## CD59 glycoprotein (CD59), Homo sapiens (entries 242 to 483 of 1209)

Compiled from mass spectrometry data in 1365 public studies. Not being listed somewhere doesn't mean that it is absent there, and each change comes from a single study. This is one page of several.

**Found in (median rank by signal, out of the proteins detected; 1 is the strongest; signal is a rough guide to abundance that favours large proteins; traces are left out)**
* vitreous humor	no. 270 of 600 (2 studies, 180 to 350)
* blood neutrophils	no. 650 of 3500 (10 studies, middle half 430 to 730)
* iPSC-derived cardiomyocytes	no. 880 of 6300 (4 studies, 430 to 1600)
* meninges	no. 590 of 2800 (2 studies, 390 to 780)
* bile duct	no. 330 of 880 (1 study)
* EGI-1 cells	no. 860 of 5800 (1 study)
* HT-29 cells	no. 1000 of 8000 (4 studies, 460 to 2500)
* SCC61 cells	no. 660 of 3300 (1 study)
* feces	no. 280 of 610 (1 study)
* microglia	no. 970 of 7200 (1 study)
* feces (microbial community with Homo sapiens)	no. 460 of 1600 (1 study)
* iPSC-derived astrocytes (Homo sapiens with JC polyomavirus)	no. 1000 of 7600 (1 study)
* glioma stem cells	no. 970 of 7000 (3 studies, 570 to 1100)
* high-grade glioma	no. 680 of 3500 (2 studies, 300 to 1100)
* pancreatic duct-like organoids	no. 840 of 5200 (2 studies, 750 to 920)
* mitral valve	no. 320 of 780 (1 study)
* SK-N-SH cells (Homo sapiens with Japanese encephalitis virus)	no. 660 of 3200 (1 study)
* MDA-MB-231 cells	no. 740 of 4000 (34 studies, middle half 370 to 1200)
* CFPAC-1 cells	no. 550 of 2200 (2 studies, 510 to 590)
* menstrual blood-derived mesenchymal stem cells	no. 420 of 1300 (1 study)
* MDA-MB-468 cells	no. 870 of 5400 (4 studies, 300 to 1200)
* OMM2.5 cells	no. 690 of 3400 (1 study)
* SKM-1 cells	no. 920 of 6000 (1 study)
* double-positive cells	no. 910 of 5800 (1 study)
* motor cortex	no. 660 of 3000 (1 study)
* DKFZ-BT66 cells	no. 910 of 5700 (1 study)
* RMG-1 cells	no. 610 of 2500 (1 study)
* skeletal muscle myotubes	no. 710 of 3400 (2 studies, 160 to 1200)
* N/TERT keratinocytes	no. 830 of 4700 (1 study)
* SQ20B cells	no. 690 of 3200 (1 study)
* lens	no. 360 of 880 (2 studies, 280 to 440)
* retina	no. 780 of 4100 (2 studies, 680 to 880)
* pancreatic cancer cell lines	no. 730 of 3500 (1 study)
* vertebra bone marrow	no. 920 of 5400 (1 study)
* skin	no. 670 of 2900 (11 studies, middle half 520 to 960)
* Hs 578T cells	no. 950 of 5800 (1 study)
* BT12 cells	no. 610 of 2400 (1 study)
* WPMY-1 cells	no. 700 of 3100 (1 study)
* abdominal aorta	no. 310 of 600 (1 study)
* SK-MEL-239 cells	no. 870 of 4700 (1 study)
* cervix	no. 270 of 460 (1 study)
* AC16 cells (Homo sapiens with Severe acute respiratory syndrome coronavirus 2)	no. 840 of 4400 (1 study)
* colon submucosa/wall	no. 700 of 3000 (1 study)
* SK-N-SH cells (Homo sapiens with Severe acute respiratory syndrome coronavirus 2)	no. 880 of 4600 (1 study)
* MM.1S cells	no. 950 of 5400 (7 studies, 180 to 3400)
* kidney tubules	no. 910 of 5000 (1 study)
* Calu-3 cells (Homo sapiens with Severe acute respiratory syndrome coronavirus 2)	no. 1100 of 7400 (4 studies, 420 to 3200)
* cancer-associated fibroblasts	no. 1100 of 6700 (2 studies, 960 to 1200)
* coronary artery endothelial cells	no. 900 of 4700 (3 studies, 120 to 940)
* dentate gyrus	no. 910 of 4900 (1 study)
* dental pulp stem cells	no. 860 of 4400 (1 study)
* visceral adipose tissue	no. 570 of 1900 (2 studies, 550 to 590)
* myocardium	no. 700 of 2800 (1 study)
* CD34+ hematopoietic stem/progenitor cells	no. 1100 of 7000 (1 study)
* glioblastoma stem cells	no. 710 of 2900 (2 studies, 670 to 750)
* cytotrophoblast progenitor cells	no. 710 of 2900 (1 study)
* rectal cancer	no. 840 of 4000 (1 study)
* SaOS-2 cells	no. 970 of 5400 (2 studies, 610 to 1300)
* EA.hy926 cells	no. 1200 of 7900 (2 studies, 260 to 2100)
* OVCAR-8 cells	no. 1000 of 6000 (3 studies, 920 to 2800)
* kidney tubular epithelial cells	no. 1300 of 9200 (1 study)
* endothelial cells	no. 690 of 2700 (2 studies, 240 to 1100)
* AGS cells	no. 970 of 5300 (3 studies, 690 to 2000)
* brown adipocytes	no. 740 of 3100 (1 study)
* glioblastoma	no. 810 of 3600 (7 studies, 280 to 3200)
* fibroblastic foci	no. 700 of 2700 (1 study)
* kidney cortex	no. 920 of 4600 (2 studies, 560 to 1300)
* proximal tubular epithelial cells	no. 1100 of 6400 (1 study)
* dermal lymphatic endothelial cells	no. 940 of 4600 (1 study)
* HBLAK cells	no. 680 of 2400 (1 study)
* mesangial cells	no. 1100 of 6800 (1 study)
* right atrium	no. 1000 of 5200 (2 studies, 600 to 1400)
* SW48 cells	no. 810 of 3400 (1 study)
* ileum	no. 830 of 3500 (1 study)
* Caki-1 cells	no. 680 of 2300 (2 studies, 620 to 730)
* prostate tumor orthograft (Homo sapiens with Mus musculus)	no. 780 of 3000 (1 study)
* Tig120 fibroblasts	no. 840 of 3500 (1 study)
* prostate cancer organoids	no. 1200 of 7100 (1 study)
* SK-MEL-28 cells	no. 1200 of 7000 (2 studies, 930 to 1500)
* H226 cells	no. 820 of 3100 (1 study)
* patient-derived glioblastoma cells	no. 940 of 4100 (1 study)
* epidermal keratinocytes	no. 800 of 2900 (3 studies, 520 to 1200)
* luminal progenitor cells	no. 1100 of 5800 (1 study)
* H1944 cells	no. 760 of 2700 (1 study)
* distal colon	no. 590 of 1600 (1 study)
* anterior lens capsule	no. 1100 of 5500 (1 study)
* hippocampal graft (Homo sapiens with Mus musculus)	no. 1300 of 7600 (1 study)
* Caki-2 cells	no. 860 of 3300 (1 study)
* cardiac fibroblasts	no. 850 of 3200 (2 studies, 790 to 910)
* pancreatic ductal adenocarcinoma cells	no. 570 of 1400 (1 study)
* esophagus	no. 950 of 4000 (4 studies, 250 to 1500)
* tumor pericytes	no. 1100 of 5600 (1 study)
* proximal colon	no. 600 of 1600 (1 study)
* JSQ-3 cells	no. 870 of 3300 (1 study)
* LP-1 cells	no. 1400 of 8100 (1 study)
* colorectal cancer organoids	no. 1200 of 6200 (3 studies, 770 to 2800)
* meningioma	no. 710 of 2100 (1 study)
* teratoma	no. 900 of 3400 (1 study)
* MDA-MB-435 cells	no. 690 of 2000 (1 study)
* skull	no. 1000 of 4200 (2 studies, 840 to 1200)
* internal thoracic artery endothelial cells	no. 850 of 3000 (1 study)
* MDA-MB-436 cells	no. 630 of 1600 (1 study)
* A-498 cells	no. 1100 of 5300 (2 studies, 510 to 1800)
* SGBS preadipocytes	no. 800 of 2600 (1 study)
* OVCAR-3 cells	no. 1300 of 7300 (3 studies, 700 to 2100)
* thrombus	no. 660 of 1800 (2 studies, 590 to 730)
* ACHN cells	no. 920 of 3400 (1 study)
* cholangiocytes	no. 1400 of 7500 (1 study)
* kidney	no. 830 of 2700 (6 studies, 320 to 2800)
* mobilized peripheral blood CD34+ cells	no. 1500 of 8300 (1 study)
* breast tumor	no. 910 of 3200 (3 studies, 420 to 1100)
* thyroid gland	no. 1000 of 4000 (1 study)
* hCMEC/D3 cells	no. 1200 of 5500 (2 studies, 420 to 2000)
* NCH82 cells	no. 820 of 2600 (1 study)
* NCI-H1650 cells	no. 930 of 3300 (1 study)
* LN-229 cells	no. 720 of 2000 (2 studies, 680 to 750)
* myoblasts	no. 840 of 2700 (2 studies, 550 to 1100)
* SU.86.86 cells	no. 1400 of 7900 (1 study)
* T24 cells	no. 1100 of 4400 (4 studies, 690 to 2000)
* C3A cells	no. 950 of 3400 (1 study)
* LS1034 cells	no. 1500 of 7900 (1 study)
* LN-18 cells	no. 780 of 2300 (1 study)
* SeAx cells	no. 980 of 3500 (1 study)
* synovial membrane	no. 1400 of 7000 (1 study)
* HLE-B3 cells	no. 1100 of 4600 (1 study)
* tonsil	no. 1000 of 3600 (2 studies, 730 to 1300)
* epithelial cells	no. 900 of 2900 (1 study)
* hESC-derived organoids	no. 1400 of 7200 (1 study)
* oral squamous cell carcinoma	no. 1100 of 4600 (1 study)
* pancreatic stroma	no. 1200 of 5300 (1 study)
* OV231 cells	no. 1400 of 7200 (1 study)
* colorectal tumor	no. 1000 of 3600 (4 studies, 650 to 1400)
* Merkel cell carcinoma xenograft tumor (Homo sapiens with Mus musculus)	no. 1800 of 11000 (1 study)
* thyroid	no. 760 of 1900 (3 studies, 240 to 860)
* appendix	no. 780 of 2000 (1 study)
* A375R cells	no. 1300 of 5600 (1 study)
* BxPC-3 cells	no. 1000 of 3300 (3 studies, 160 to 1000)
* A673 cells	no. 1300 of 5900 (2 studies, 1300 to 1400)
* paraganglioma	no. 1000 of 3500 (1 study)
* stem cell-derived cardiomyocyte aggregates	no. 1100 of 4000 (1 study)
* air-liquid interface bronchial epithelial cultures (Homo sapiens with Rhinovirus C)	no. 770 of 1900 (1 study)
* enteroids	no. 1400 of 6300 (1 study)
* H441 cells	no. 1500 of 7600 (3 studies, 440 to 1600)
* HK-2 cells (Homo sapiens with Severe acute respiratory syndrome coronavirus 2)	no. 1200 of 4300 (1 study)
* 2102Ep cells	no. 1000 of 3200 (1 study)
* blood plasma	no. 540 of 940 (2 studies, 410 to 680)
* AsPC-1 cells	no. 1100 of 4000 (3 studies, 220 to 1900)
* chorionic villi	no. 500 of 770 (1 study)
* intestinal epithelial cell monolayers	no. 1300 of 5500 (1 study)
* outer annulus fibrosus	no. 700 of 1500 (1 study)
* skeletal muscle	no. 840 of 2100 (16 studies, middle half 540 to 1000)
* colon organoids	no. 850 of 2200 (1 study)
* H1299 cells	no. 1600 of 7300 (3 studies, 1100 to 4400)
* organotypic epidermis	no. 1500 of 6700 (1 study)
* skin-derived mast cells	no. 1200 of 4100 (1 study)
* wound fluid	no. 500 of 750 (1 study)
* low-density neutrophils	no. 1000 of 3200 (1 study)
* A375 cells	no. 1400 of 5600 (16 studies, middle half 960 to 1900)
* pelvis bone marrow	no. 1400 of 5500 (1 study)
* sensorimotor cortex	no. 1000 of 3200 (1 study)
* macrophages	no. 1100 of 3600 (2 studies, 860 to 1400)
* A549 cells	no. 1500 of 6200 (24 studies, middle half 900 to 1900)
* middle temporal gyrus	no. 1100 of 3200 (1 study)
* lymph node perfusate	no. 720 of 1500 (1 study)
* lung tumor	no. 1200 of 4100 (4 studies, 660 to 3200)
* epidermis of skin equivalent	no. 1100 of 3700 (1 study)
* SK-OV-3 cells	no. 1200 of 4400 (4 studies, 820 to 3100)
* LOUCY cells	no. 1100 of 3600 (1 study)
* KARPAS-45 cells	no. 1100 of 3400 (1 study)
* prostate	no. 950 of 2500 (3 studies, 430 to 1500)
* NB4 cells	no. 1300 of 4900 (2 studies, 1100 to 1500)
* primary hepatocytes	no. 790 of 1700 (1 study)
* ovarian carcinoma	no. 1300 of 4400 (1 study)
* RPMI 8226 cells	no. 1100 of 3200 (2 studies, 680 to 1500)
* HaCaT cells (Homo sapiens with Human alphaherpesvirus 1)	no. 1400 of 5800 (1 study)
* neural progenitor cells	no. 1600 of 7300 (3 studies, 760 to 2900)
* honeycomb cyst airway	no. 1100 of 3500 (1 study)
* differentiated neural progenitor cells	no. 1500 of 5900 (1 study)
* H4 cells	no. 1400 of 5100 (1 study)
* sonicate fluid	no. 1000 of 2700 (1 study)
* soleus muscle	no. 1500 of 5800 (1 study)
* RD cells	no. 1700 of 7700 (2 studies, 840 to 2500)
* Ewing sarcoma cells	no. 1600 of 7300 (1 study)
* H292 cells	no. 790 of 1700 (1 study)
* RS4;11 cells	no. 1500 of 5800 (1 study)
* alveoli	no. 730 of 1400 (1 study)
* BT-20 cells	no. 1500 of 6000 (2 studies, 1100 to 1900)
* H1688 cells	no. 910 of 2200 (1 study)
* H4 neuroglioma cells	no. 1200 of 3500 (1 study)
* OKF6/TERT1 cells	no. 1300 of 4100 (1 study)
* circulating osteoprogenitor cells	no. 1100 of 2900 (1 study)
* dermal microvascular endothelial cells	no. 1600 of 6700 (2 studies, 230 to 3000)
* SD-1 cells	no. 1500 of 5700 (1 study)
* HFF-1 cells (Homo sapiens with Human betaherpesvirus 5)	no. 1400 of 5100 (1 study)
* terminal ileum	no. 770 of 1500 (1 study)
* A549-hACE2 cells	no. 1600 of 6700 (1 study)
* HEK293T cells (Homo sapiens with Severe acute respiratory syndrome coronavirus 2)	no. 1400 of 5200 (1 study)
* U2OS cells	no. 1400 of 4800 (18 studies, middle half 890 to 2200)
* oocytes	no. 870 of 1900 (1 study)
* SKOV3-IP1 cells	no. 1600 of 6300 (1 study)
* leukocytes	no. 590 of 880 (1 study)
* iris	no. 1100 of 2800 (1 study)
* exocrine pancreas parenchyma	no. 1500 of 5900 (1 study)
* coronary artery smooth muscle cells	no. 1300 of 4000 (1 study)
* adrenal gland	no. 1400 of 4900 (2 studies, 590 to 2300)
* dental plaque (microbial community with Homo sapiens)	no. 1000 of 2500 (1 study)
* craniopharyngioma	no. 1200 of 3600 (1 study)
* induced neurons	no. 1600 of 6100 (5 studies, 720 to 3000)
* 143B cells	no. 1400 of 4500 (1 study)
* activated CD4+ T cells	no. 1200 of 3400 (1 study)
* glomerulus	no. 830 of 1600 (4 studies, 320 to 1000)
* 1321N1 cells	no. 2100 of 11000 (1 study)
* triple-negative breast cancer cells	no. 980 of 2300 (1 study)
* HPB-ALL cells	no. 1200 of 3200 (1 study)
* memory T cells	no. 1500 of 5500 (1 study)
* decidua	no. 900 of 1900 (1 study)
* U-87 MG cells	no. 1500 of 5200 (4 studies, 870 to 1600)
* glomeruli	no. 830 of 1600 (3 studies, 290 to 830)
* liver	no. 1400 of 4800 (15 studies, middle half 1100 to 2100)
* breast lobules	no. 620 of 900 (1 study)
* LM3 cells	no. 1500 of 5300 (1 study)
* WI-38 cells	no. 1100 of 2500 (1 study)
* A549-hACE2 cells (Homo sapiens with Severe acute respiratory syndrome coronavirus 2)	no. 1700 of 6700 (1 study)
* HFFF2 cells	no. 1700 of 6700 (1 study)
* A1847 cells	no. 1400 of 4400 (1 study)
* small airway	no. 1100 of 2600 (1 study)
* inner annulus fibrosus	no. 660 of 970 (1 study)
* Hs68 cells	no. 720 of 1200 (1 study)
* colon mucosa	no. 1300 of 3700 (4 studies, 980 to 1700)
* SW480 cells	no. 1800 of 6900 (7 studies, 540 to 3200)
* left atrial appendage	no. 1000 of 2200 (1 study)
* blastocyst	no. 1600 of 5800 (1 study)
* oral squamous cell carcinoma tissue	no. 880 of 1700 (1 study)
* Caco-2 cells	no. 1500 of 4900 (4 studies, 1300 to 3000)
* midbrain organoids	no. 1700 of 6300 (1 study)
* HepG2 cells	no. 1700 of 6200 (19 studies, middle half 890 to 2600)
* kidney organoids	no. 1300 of 3800 (2 studies, 950 to 1700)
* iPSC-derived macrophages	no. 1600 of 5300 (3 studies, 1000 to 2800)
* liver metastasis	no. 1800 of 7000 (1 study)
* BPH1 cells	no. 860 of 1600 (1 study)
* PEER cells	no. 1300 of 3400 (1 study)
* 451Lu cells	no. 1400 of 4000 (1 study)